== Drosophila melanogaster Snr1 GH08712p ==

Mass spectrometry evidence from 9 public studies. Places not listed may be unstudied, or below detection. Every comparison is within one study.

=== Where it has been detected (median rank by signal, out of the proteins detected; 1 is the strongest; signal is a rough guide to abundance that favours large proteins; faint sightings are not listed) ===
  S2R+ cells  no. 2000 of 4200 (1 study)
  head  no. 3300 of 5800 (2 studies, 3000 to 3600)
  prepupa  no. 4300 of 6900 (1 study)

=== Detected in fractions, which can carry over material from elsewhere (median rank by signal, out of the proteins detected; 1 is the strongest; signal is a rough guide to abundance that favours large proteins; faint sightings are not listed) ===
  embryo, nuclear matrix  no. 140 of 1300 (1 study)
  embryo, nucleus  no. 350 of 3600 (1 study)
  Kc167 cells, nucleus  no. 370 of 3600 (1 study)

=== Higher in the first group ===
  P. entomophila infection (16 h) vs uninfected — dissected guts of adult male Drosophila melanogaster — quantified only in male 16 h infected (n=5)
  0 h RPF vs -4 h RPF — midguts of w1118 Drosophila melanogaster animals — 1.6-fold (n=4)